== DIDO1, Death inducer-obliterator 1 in Chlorocebus sabaeus [A0A0D9RUJ1] ==

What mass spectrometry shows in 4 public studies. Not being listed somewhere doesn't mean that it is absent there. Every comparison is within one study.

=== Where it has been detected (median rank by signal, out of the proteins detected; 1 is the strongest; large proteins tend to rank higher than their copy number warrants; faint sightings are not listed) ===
COS-7 cells | rank 1500 of 7900 (1 study)
Vero E6 cells | rank 2100 of 5100 (2 studies, 820 to 3300)
Vero E6 cells (Chlorocebus sabaeus with Severe acute respiratory syndrome coronavirus 2) | rank 2500 of 4400 (3 studies, 1100 to 3300)